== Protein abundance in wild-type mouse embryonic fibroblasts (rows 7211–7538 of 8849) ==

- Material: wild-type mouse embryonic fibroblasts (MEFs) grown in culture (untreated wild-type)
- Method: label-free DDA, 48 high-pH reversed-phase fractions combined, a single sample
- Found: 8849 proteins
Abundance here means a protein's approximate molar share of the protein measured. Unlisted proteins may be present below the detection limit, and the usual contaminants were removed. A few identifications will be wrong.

- Ift172; 1.6 ppm
- Mospd3; 1.6 ppm
- Coa8; 1.6 ppm
- Senp8; 1.6 ppm
- Gap43; 1.6 ppm
- Syne1; 1.6 ppm
- Wdsub1; 1.6 ppm
- Tmem135; 1.6 ppm
- Neurl4; 1.6 ppm
- Nusap1; 1.6 ppm
- Zfyve26; 1.6 ppm
- Dhdds; 1.6 ppm
- Dmd; 1.6 ppm
- Larp6; 1.6 ppm
- Slc9a9; 1.6 ppm
- Bscl2; 1.6 ppm
- Socs6; 1.6 ppm
- Cep76; 1.6 ppm
- Rab40c; 1.6 ppm
- Ufsp1; 1.6 ppm
- Wdr54; 1.6 ppm
- Mbd1; 1.6 ppm
- Tlr7; 1.6 ppm
- Mocos; 1.6 ppm
- Cers4; 1.6 ppm
- Coro6; 1.6 ppm
- Sema3f; 1.6 ppm
- Lrrk2; 1.6 ppm
- Msantd2; 1.6 ppm
- Jag1; 1.6 ppm
- Kazald1; 1.6 ppm
- Mga; 1.6 ppm
- Them6; 1.6 ppm
- F2r; 1.6 ppm
- Pdgfc; 1.6 ppm
- Gnb1l; 1.6 ppm
- Kbtbd4; 1.6 ppm
- Hic1; 1.6 ppm
- Chrac1; 1.6 ppm
- Adh7; 1.6 ppm
- Scara3; 1.6 ppm
- Bhlhe40; 1.6 ppm
- Eda2r; 1.6 ppm
- Ift46; 1.6 ppm
- Spdl1; 1.5 ppm
- Ung; 1.5 ppm
- Acp5; 1.5 ppm
- Mnd1; 1.5 ppm
- Ark2n; 1.5 ppm
- Atrip; 1.5 ppm
- Pik3ap1; 1.5 ppm
- Sdcbp2; 1.5 ppm
- Gtpbp6; 1.5 ppm
- Rab11fip2; 1.5 ppm
- Jph2; 1.5 ppm
- Ly75; 1.5 ppm
- Rtp4; 1.5 ppm
- Eola1; 1.5 ppm
- Ninj1; 1.5 ppm
- Gstcd; 1.5 ppm
- Mb21d2; 1.5 ppm
- Pomt1; 1.5 ppm
- Dock10; 1.5 ppm
- Chchd5; 1.5 ppm
- Atf6b; 1.5 ppm
- Zic2/Zic1/Zic3/…; 1.5 ppm
- Prkx; 1.5 ppm
- Evc2; 1.5 ppm
- Slc26a11; 1.5 ppm
- Sesn3; 1.5 ppm
- Nufip1; 1.5 ppm
- Srebf1; 1.5 ppm
- Sephs2; 1.5 ppm
- Bcl11a; 1.5 ppm
- Dnajc17; 1.5 ppm
- Pex26; 1.5 ppm
- Nlgn4l; 1.5 ppm
- Fgfr3; 1.5 ppm
- Ndor1; 1.5 ppm
- Fzd5; 1.5 ppm
- Nol12; 1.5 ppm
- Znf668; 1.5 ppm
- Tmeff1; 1.5 ppm
- Mapk6; 1.5 ppm
- Rapgef2; 1.5 ppm
- Pheta1; 1.5 ppm
- Cers1; 1.5 ppm
- Fam43a; 1.5 ppm
- Dmwd; 1.5 ppm
- Raet1e; 1.5 ppm
- Cep57; 1.5 ppm
- Tlr4; 1.5 ppm
- Igfbp5; 1.5 ppm
- Rad1; 1.5 ppm
- Agap1; 1.5 ppm
- Palmd; 1.5 ppm
- Creb5; 1.5 ppm
- Csf1r; 1.5 ppm
- Xylb; 1.5 ppm
- Zhx3; 1.4 ppm
- Mis18a; 1.4 ppm
- Dhx34; 1.4 ppm
- Pi4k2b; 1.4 ppm
- Wdr20; 1.4 ppm
- Sema3e; 1.4 ppm
- Apobec1; 1.4 ppm
- Tlk1; 1.4 ppm
- Mboat2; 1.4 ppm
- Orai2; 1.4 ppm
- Metrnl; 1.4 ppm
- Pus7l; 1.4 ppm
- Setd2; 1.4 ppm
- Neurl2; 1.4 ppm
- Thap4; 1.4 ppm
- Dcn; 1.4 ppm
- Pcdh18; 1.4 ppm
- Nsg1; 1.4 ppm
- Wipf1; 1.4 ppm
- Pask; 1.4 ppm
- Vldlr; 1.4 ppm
- Tnfaip2; 1.4 ppm
- Hal; 1.4 ppm
- Eps8l2; 1.4 ppm
- Atp9a; 1.4 ppm
- Sbno2; 1.4 ppm
- Dusp22; 1.4 ppm
- Pxdc1; 1.4 ppm
- Rab30; 1.4 ppm
- Bcor; 1.4 ppm
- Secisbp2l; 1.4 ppm
- Atm; 1.4 ppm
- Itgal; 1.4 ppm
- Fam83d; 1.4 ppm
- Azi2; 1.4 ppm
- Nrcam; 1.4 ppm
- Aspn; 1.4 ppm
- Fhdc1; 1.4 ppm
- Hectd2; 1.4 ppm
- Dact3; 1.4 ppm
- Edrf1; 1.4 ppm
- Sntb1; 1.4 ppm
- Evc; 1.4 ppm
- Fam185a; 1.4 ppm
- Creld1; 1.4 ppm
- Fbxl6; 1.4 ppm
- Tfpi; 1.4 ppm
- Mocs2; 1.4 ppm
- Traf3; 1.4 ppm
- Tmem259; 1.4 ppm
- Clmp; 1.4 ppm
- Gucy1b1; 1.4 ppm
- Zfp36; 1.4 ppm
- Slc67a1; 1.4 ppm
- Dusp10; 1.4 ppm
- Ctdsp2; 1.4 ppm
- En2; 1.4 ppm
- Hif1a; 1.4 ppm
- Helb; 1.4 ppm
- Jmjd1c; 1.4 ppm
- Tstd2; 1.4 ppm
- Usp11; 1.4 ppm
- Prxl2c; 1.4 ppm
- Cflar; 1.4 ppm
- Rnf146; 1.4 ppm
- Cenpb; 1.4 ppm
- Uncharacterized protein C19orf47 homolog (Q8R3Y5); 1.4 ppm
- Dalrd3; 1.4 ppm
- Rusc2; 1.4 ppm
- Esrra; 1.4 ppm
- Kif7; 1.4 ppm
- Rex1bd; 1.4 ppm
- Fgfr2; 1.4 ppm
- Dlc1; 1.4 ppm
- Tonsl; 1.4 ppm
- Ccl9; 1.4 ppm
- Mitf; 1.4 ppm
- Spop; 1.4 ppm
- Ino80b; 1.4 ppm
- Garem1; 1.4 ppm
- UPF0561 protein C2orf68 homolog (Q149G0); 1.4 ppm
- Calcrl; 1.4 ppm
- Gxylt2; 1.4 ppm
- Entpd1; 1.4 ppm
- Cdk10; 1.4 ppm
- Nhej1; 1.4 ppm
- Rnf135; 1.4 ppm
- Acnat1/Acnat2; 1.4 ppm
- Grk5; 1.4 ppm
- Abhd17a; 1.4 ppm
- Ifnar2; 1.4 ppm
- Bin2; 1.4 ppm
- Tubgcp5; 1.4 ppm
- Dcp1b; 1.4 ppm
- Otulinl; 1.4 ppm
- Znf146; 1.4 ppm
- Alg12; 1.4 ppm
- Gpcpd1; 1.4 ppm
- Depdc5; 1.4 ppm
- Hfe; 1.4 ppm
- Dus1l; 1.3 ppm
- Zcchc2; 1.3 ppm
- Tgif1; 1.3 ppm
- Ubn1; 1.3 ppm
- Arel1; 1.3 ppm
- Znf451; 1.3 ppm
- Sall2; 1.3 ppm
- Trdmt1; 1.3 ppm
- Pcmtd2; 1.3 ppm
- Pcif1; 1.3 ppm
- Itga4; 1.3 ppm
- Ric8b; 1.3 ppm
- Ip6k2; 1.3 ppm
- Slco4a1; 1.3 ppm
- Ppp1r12b; 1.3 ppm
- Cyth4; 1.3 ppm
- Kif13a; 1.3 ppm
- Slc2a3; 1.3 ppm
- Dnase1l1; 1.3 ppm
- Myoc; 1.3 ppm
- Ppfibp2; 1.3 ppm
- Pcnx3; 1.3 ppm
- Dhx58; 1.3 ppm
- Hirip3; 1.3 ppm
- Hapln1; 1.3 ppm
- Furin; 1.3 ppm
- Sgk3; 1.3 ppm
- B4galt4; 1.3 ppm
- Pappa; 1.3 ppm
- Arrdc1; 1.3 ppm
- Hook2; 1.3 ppm
- Wdcp; 1.3 ppm
- Styk1; 1.3 ppm
- Gnptab; 1.3 ppm
- Otud3; 1.3 ppm
- Hdac5; 1.3 ppm
- Klhl2; 1.3 ppm
- Znf691; 1.3 ppm
- Rubcn; 1.3 ppm
- Sergef; 1.3 ppm
- Zkscan3; 1.3 ppm
- Ganc; 1.3 ppm
- Rgl2; 1.3 ppm
- Foxn1; 1.3 ppm
- Shroom4; 1.3 ppm
- Tdp2; 1.3 ppm
- Tex2; 1.3 ppm
- Rgl1; 1.3 ppm
- Gdap1; 1.3 ppm
- Znf574; 1.3 ppm
- Mrs2; 1.3 ppm
- Mib2; 1.3 ppm
- Rgl3; 1.3 ppm
- Cgas; 1.3 ppm
- Dync2i1; 1.3 ppm
- Dapp1; 1.3 ppm
- Tbx3; 1.3 ppm
- Rnf139; 1.3 ppm
- Rnasel; 1.3 ppm
- Ing2; 1.3 ppm
- Ranbp17; 1.3 ppm
- Ift56; 1.3 ppm
- Ngrn; 1.3 ppm
- Daam2; 1.3 ppm
- Mrm2; 1.3 ppm
- Ccbe1; 1.3 ppm
- Chi3l1; 1.3 ppm
- Adat1; 1.3 ppm
- Gcfc2; 1.3 ppm
- Ccdc150; 1.3 ppm
- Rtn2; 1.3 ppm
- Aqp11; 1.3 ppm
- Gramd2b; 1.3 ppm
- Deptor; 1.3 ppm
- Vamp2; 1.3 ppm
- Tdp1; 1.3 ppm
- Mertk; 1.3 ppm
- Lif; 1.3 ppm
- Cenpi; 1.3 ppm
- Jak2; 1.3 ppm
- Cntn4; 1.3 ppm
- Vav2; 1.3 ppm
- Usp20; 1.3 ppm
- Gpr137b; 1.2 ppm
- Dsn1; 1.2 ppm
- Ndst2; 1.2 ppm
- Sgms2; 1.2 ppm
- Traf4; 1.2 ppm
- Parp16; 1.2 ppm
- Nkiras1; 1.2 ppm
- Mitochondrial protein C2orf69 homolog (Q9D9H8); 1.2 ppm
- Rc3h1; 1.2 ppm
- Rin3; 1.2 ppm
- Map7; 1.2 ppm
- Tfap2e; 1.2 ppm
- Nab1; 1.2 ppm
- Lum; 1.2 ppm
- Ift52; 1.2 ppm
- Rbl2; 1.2 ppm
- R3hcc1; 1.2 ppm
- Klhl28; 1.2 ppm
- Ift70b; 1.2 ppm
- Ddx59; 1.2 ppm
- rp9; 1.2 ppm
- Lrig3; 1.2 ppm
- Trub2; 1.2 ppm
- Ptp4a3; 1.2 ppm
- Cenpn; 1.2 ppm
- B4galnt3; 1.2 ppm
- Zmym3; 1.2 ppm
- Tpcn1; 1.2 ppm
- Tceal3/Tceal5; 1.2 ppm
- Trim37; 1.2 ppm
- Nkap; 1.2 ppm
- Kmt2a; 1.2 ppm
- UPF0538 protein C2orf76 homolog (Q9CRW3); 1.2 ppm
- Wee1; 1.2 ppm
- Lrp6; 1.2 ppm
- Kmt5a; 1.2 ppm
- Clec4d; 1.2 ppm
- Vegfd; 1.2 ppm
- Pbx2; 1.2 ppm
- Kics2; 1.2 ppm
- Nfe2l2; 1.2 ppm
- Rnf11; 1.2 ppm
- Anks3; 1.2 ppm
- Stoml1; 1.2 ppm
- Lpar6; 1.2 ppm
- Camkmt; 1.2 ppm